**Protein S100-A12 (S100A12) in Homo sapiens [P80511]**

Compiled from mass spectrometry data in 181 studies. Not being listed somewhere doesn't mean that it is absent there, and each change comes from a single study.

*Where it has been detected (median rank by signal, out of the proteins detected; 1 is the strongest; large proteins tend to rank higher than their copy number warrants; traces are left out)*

- dental plaque (microbial community with Homo sapiens) [no. 18 of 2500 (1 study)]
- pelvis bone marrow [no. 34 of 5500 (1 study)]
- vertebra bone marrow [no. 36 of 5400 (1 study)]
- neutrophils [no. 32 of 2900 (5 studies, 5 to 140)]
- kidney stone [no. 16 of 400 (1 study)]
- gingival crevicular fluid [no. 29 of 880 (1 study)]
- vertebra [no. 77 of 5700 (1 study)]
- bronchoalveolar lavage fluid [no. 52 of 2000 (3 studies, 15 to 140)]
- head and neck squamous cell carcinoma tumor [no. 120 of 9200 (1 study)]
- blood neutrophils [no. 79 of 3800 (9 studies, middle half 41 to 120)]
- bronchoalveolar lavage fluid (Homo sapiens with Severe acute respiratory syndrome coronavirus 2) [no. 40 of 720 (1 study)]
- white blood cells [no. 68 of 2100 (2 studies, 24 to 110)]
- pelvis [no. 110 of 5400 (1 study)]
- skull bone marrow [no. 110 of 4300 (1 study)]
- feces (microbial community with Homo sapiens) [no. 100 of 1600 (1 study)]
- gingival crevicular fluid (Homo sapiens with microbial community) [no. 140 of 2500 (1 study)]
- vertebral bone [no. 55 of 360 (1 study)]
- leukocytes [no. 87 of 880 (1 study)]
- stratum corneum [no. 190 of 3500 (1 study)]
- skin organoid epidermis [no. 270 of 7100 (1 study)]
- tumor interstitial fluid [no. 160 of 2200 (1 study)]
- intervertebral disc (Homo sapiens with Mycobacterium tuberculosis) [no. 120 of 1400 (1 study)]
- thrombus [no. 170 of 2300 (1 study)]
- surgical drain fluid [no. 180 of 1700 (1 study)]
- adrenal medulla [no. 220 of 2400 (1 study)]
- mural thrombus [no. 190 of 1700 (1 study)]
- nasal secretions [no. 180 of 1400 (1 study)]
- uterine fluid [no. 300 of 2400 (1 study)]
- vagina (microbial community with Homo sapiens) [no. 140 of 520 (1 study)]
- organotypic epidermis [no. 520 of 6700 (1 study)]
- mobilized peripheral blood CD34+ cells [no. 620 of 8300 (1 study)]
- sputum [no. 210 of 960 (5 studies, 70 to 700)]
- drain fluid [no. 270 of 1500 (1 study)]
- cervix [no. 170 of 460 (1 study)]
- synovial fluid [no. 190 of 490 (1 study)]
- skull [no. 560 of 4200 (2 studies, 190 to 930)]
- monocytes [no. 470 of 3000 (3 studies, 270 to 500)]
- NB4 cells [no. 560 of 3800 (1 study)]
- type 1 skeletal muscle fibers [no. 400 of 1900 (1 study)]
- salivary gland stone [no. 150 of 260 (1 study)]
- low-density neutrophils [no. 540 of 3200 (1 study)]
- pancreatic tumor [no. 830 of 7600 (3 studies, 500 to 1300)]
- stool [no. 190 of 370 (1 study)]
- skeletal muscle interstitial fluid [no. 200 of 380 (1 study)]
- buccal epithelial cells [no. 220 of 440 (1 study)]
- colon [no. 740 of 4800 (3 studies, 210 to 2200)]
- saliva (microbial community with Homo sapiens) [no. 390 of 1200 (2 studies, 24 to 760)]
- saliva [no. 310 of 770 (9 studies, middle half 150 to 340)]
- vertebral bone marrow [no. 330 of 760 (1 study)]
- wound fluid [no. 340 of 750 (1 study)]
- lung tumor [no. 890 of 4700 (3 studies, 730 to 2600)]
- bone marrow plasma cells [no. 920 of 4400 (2 studies, 350 to 1500)]
- peripheral blood mononuclear cells [no. 1100 of 6300 (3 studies, 66 to 1500)]
- melanoma [no. 1200 of 7300 (1 study)]
- tear fluid and conjunctival cells [no. 490 of 1100 (1 study)]
- visceral adipose tissue [no. 740 of 2500 (1 study)]
- CD34+ hematopoietic stem/progenitor cells [no. 1400 of 7000 (1 study)]
- umbilical cord blood [no. 820 of 2200 (1 study)]
- tonsil [no. 1300 of 5000 (1 study)]
- intervertebral disc [no. 700 of 1400 (1 study)]
- lung [no. 1500 of 5800 (5 studies, 250 to 1900)]
- blood [no. 610 of 950 (1 study)]
- bronchial epithelial cells (Homo sapiens with Severe acute respiratory syndrome-related coronavirus) [no. 1600 of 5400 (1 study)]
- Mono-Mac-6 cells [no. 1600 of 6000 (1 study)]
- liver metastasis [no. 1800 of 7000 (1 study)]
- carotid artery [no. 1000 of 2200 (1 study)]
- subcutaneous adipose tissue [no. 1500 of 4800 (2 studies, 820 to 2200)]
- peripheral blood AML blasts [no. 1600 of 5500 (1 study)]
- MM6 cells [no. 1700 of 5900 (1 study)]
- semen [no. 960 of 1800 (1 study)]
- tear fluid [no. 1200 of 2700 (4 studies, 710 to 1400)]
- AML blasts [no. 1600 of 5000 (1 study)]
- peripheral blood leukemia cells [no. 1700 of 5600 (2 studies, 1500 to 1900)]
- bronchial epithelial cells (Homo sapiens with Severe acute respiratory syndrome coronavirus 2) [no. 1700 of 5400 (1 study)]
- rectal cancer [no. 1500 of 4000 (1 study)]
- type 2 skeletal muscle fibers [no. 1000 of 1900 (1 study)]
- urine [no. 1100 of 2200 (3 studies, 600 to 1300)]
- colon submucosa/wall [no. 1300 of 3000 (1 study)]
- bronchial epithelial cells [no. 1900 of 5500 (1 study)]
- ileum [no. 1700 of 3500 (1 study)]
- colorectal tumor [no. 1800 of 4000 (5 studies, 550 to 2800)]
- myocardium [no. 2200 of 6000 (1 study)]
- spleen [no. 1700 of 3200 (1 study)]
- liver [no. 2100 of 4800 (10 studies, middle half 1500 to 3000)]
- skeletal muscle fibers [no. 1700 of 3200 (1 study)]
- occipital artery [no. 2000 of 4200 (1 study)]
- skin [no. 2000 of 4100 (2 studies, 1700 to 2300)]
- prostate [no. 1600 of 2500 (1 study)]
- intermediate monocytes [no. 2000 of 4100 (1 study)]
- urinary bladder [no. 2200 of 4600 (1 study)]
- SKM-1 cells [no. 2600 of 6000 (1 study)]
- monocyte-derived macrophages [no. 2500 of 5000 (4 studies, 1400 to 2700)]
- ovarian carcinoma [no. 2400 of 4400 (1 study)]
- craniopharyngioma [no. 2900 of 5300 (1 study)]
- acute myeloid leukemia cells [no. 2600 of 4300 (1 study)]
- right atrium [no. 2900 of 5300 (1 study)]
- exocrine pancreas [no. 3100 of 5800 (2 studies, 2600 to 3600)]
- pancreatic stroma [no. 3100 of 5300 (1 study)]
- carotid atherosclerotic plaque [no. 3000 of 4400 (1 study)]
- left atrium [no. 3300 of 5300 (1 study)]
- metastatic pancreatic ductal adenocarcinoma tumor [no. 3800 of 7000 (1 study)]
- left ventricle [no. 3500 of 6100 (2 studies, 2700 to 4400)]
- exocrine pancreas parenchyma [no. 3800 of 5900 (1 study)]
- PLB-985 cells [no. 4000 of 5900 (1 study)]
- N/TERT-1 keratinocytes [no. 4700 of 6900 (1 study)]
- ovarian tumor [no. 5700 of 8900 (1 study)]

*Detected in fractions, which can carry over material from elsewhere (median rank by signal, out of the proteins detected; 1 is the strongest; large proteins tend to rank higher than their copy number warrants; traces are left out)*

- neutrophils, cytosol [no. 19 of 1500 (1 study)]
- neutrophils, culture medium [no. 10 of 45 (1 study)]
- neutrophils, neutrophil extracellular traps [no. 42 of 640 (1 study)]
- salivary pellicle, 3-min pellicle [no. 52 of 440 (1 study)]
- wound fluid, peptide fraction (<30 kDa filtrate) [no. 97 of 840 (1 study)]
- dental calculus, insoluble fraction (microbial community with Homo sapiens) [no. 66 of 290 (1 study)]
- cerebral organoids, extracellular vesicles [no. 150 of 1300 (1 study)]
- appendix, lysosome-enriched fraction [no. 240 of 2100 (1 study)]
- lung, soluble fraction [no. 270 of 2300 (1 study)]
- seminal plasma, extracellular vesicles [no. 160 of 720 (1 study)]
- leukocyte- and platelet-rich fibrin, culture medium [no. 180 of 900 (1 study)]
- HEK293 cells, extracellular vesicles [no. 180 of 770 (1 study)]
- saliva, extracellular vesicles [no. 260 of 1100 (1 study)]
- ascites, extracellular vesicles [no. 640 of 2900 (1 study)]
- urine, extracellular vesicles [no. 580 of 2200 (2 studies, 440 to 720)]

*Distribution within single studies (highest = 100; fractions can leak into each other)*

- Kupffer cells 100
- Mono-Mac-6 cells 100, MM6 cells 89, SKM-1 cells 47, PLB-985 cells 15, down to EOL-1 cells 7
- vertebra 100, pelvis 75, skull 37
- stromal vascular fraction 100, white adipose tissue 32

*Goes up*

- high-abundance-protein-depleted serum from adult humans; COVID-19 patients vs healthy controls: 1.4-fold (n=7)
- serum of patients undergoing elective major surgery; first postoperative day vs before surgery: 1.8-fold (n=20)
- primary normal human bronchial epithelial cells (NHBE) grown in culture; DZNep vs vehicle, mock-infected: 1.5-fold (n=6)
- primary normal human bronchial epithelial cells (NHBE) grown in culture; DZNep vs vehicle, SARS-CoV infected: 1.9-fold (n=6)
- primary normal human bronchial epithelial cells (NHBE) grown in culture; DZNep vs vehicle, SARS-CoV-2 infected: 1.6-fold (n=6)
- human Calu-3 lung adenocarcinoma cells; ancestral SARS-CoV-2 (7 days) vs UV-inactivated ancestral virus: 1.3-fold (n=3)
- human carotid artery tissue; complicated lesion vs healthy artery: quantified only in Complicated lesion (n=5)
- human carotid artery tissue; complicated lesion vs atheromatous plaque: quantified only in Complicated lesion (n=5)
- cerebrospinal fluid from human patients; subarachnoid hemorrhage vs control: 2.8-fold (n=4)
- colon tissue from colorectal cancer patients; colorectal cancer tumor vs adjacent normal tissue: 4.3-fold (n=45)
- colorectal adenocarcinoma tissue of colorectal cancer patients vs colonic mucosa of colorectal cancer patients; colorectal adenocarcinoma vs matched benign colonic mucosa: 5.9-fold (n=15)
- microdissected parenchymal regions of pancreas from pancreatic ductal adenocarcinoma patients; neoplastic parenchyma vs histologically healthy acinar parenchyma: 3.6-fold (n=9)
- human HEK293 cells; COX6B1 knockout vs wild type: 2.6-fold (n=3)
- human HEK293 cells; ATP5F1B knockout vs wild type: 3-fold (n=3)
- infrarenal abdominal aorta tissue from human adults; aneurysm tissue without thrombus vs control aorta: 48-fold (n=5)
- human iPSC-derived macrophages (KOLF2 line) differentiated in culture; LPS (24 h) vs unstimulated: 2.3-fold (n=3)
- skin biopsies of human volunteers; skin incision vs contralateral non-incised skin: 26-fold (n=21)
- full-thickness skin biopsies from leg wounds of healthy older adults; 2 days after wounding vs 1 day after wounding: 4.3-fold (n=14)
- full-thickness skin biopsies from leg wounds of healthy older adults; 7 days after wounding vs 1 day after wounding: 3.3-fold (n=14)
- sonicate fluid from arthroplasty components removed at revision surgery from people; periprosthetic joint infection vs non-infectious arthroplasty failure: 69-fold (n=24)
- postoperative abdominal drain fluid from patients after pancreatic surgery; postoperative leakage vs no leakage, day 3 after surgery: 1.7-fold (n=14)
- urine of adult people; CKD stage 5 vs CKD stage 1: 4.5-fold (n=9)
- tissue-engineered human veins; reconditioning with whole blood vs decellularized: 2.1-fold (n=15)

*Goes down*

- sorted CD14++CD16- classical blood monocytes of adults; ARDS vs healthy control: 3.6-fold (n=4)
- monocyte-derived myeloid cells from healthy human blood donors vs monocytes from healthy human blood donors; M1 macrophages vs monocytes: quantified only in Monocytes (n=3)
- human NCI-H1944 lung adenocarcinoma cells; IFN-γ (48 h) vs no IFN-γ, both with negative control siRNA: 1.6-fold (n=3)
- human NCI-H1944 lung adenocarcinoma cells; IFN-γ (48 h) vs no IFN-γ, both with PTP4A1 siRNA: 1.9-fold (n=3)
- saliva of adults with stage III grade C periodontitis; 1 month after non-surgical periodontal treatment vs before treatment: 2.2-fold (n=10)
- saliva of adults with stage III grade C periodontitis; 6 months after non-surgical periodontal treatment vs before treatment: 4.4-fold (n=10)
- sputum of people with cystic fibrosis; ELX/TEZ/IVA treatment vs baseline before treatment: 1.7-fold (n=23)
- decalcified lumbar vertebral cancellous bone from human cadavers; osteoblastic vs osteolytic prostate cancer bone metastasis: 1.8-fold (n=14)

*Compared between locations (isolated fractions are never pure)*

- Homo sapiens; low-density vs normal-density neutrophils, both from G-CSF-treated donors: 3.7-fold lower (n=6)
- Homo sapiens; low-density vs normal-density neutrophils, both after surgery: 6.2-fold lower (n=4)
- Homo sapiens; monocytes vs CD8+ T cells: quantified only in Monocytes (n=4)
- Homo sapiens; ductal organoids vs exocrine tissue: quantified only in Exocrine tissue (n=2)
- Homo sapiens; skull vs pelvis: 1.9-fold lower (n=15)
- Homo sapiens; skull vs vertebra: 2.6-fold lower (n=15)
- Homo sapiens; synovial fluid vs blood plasma: 9.5-fold higher (n=9)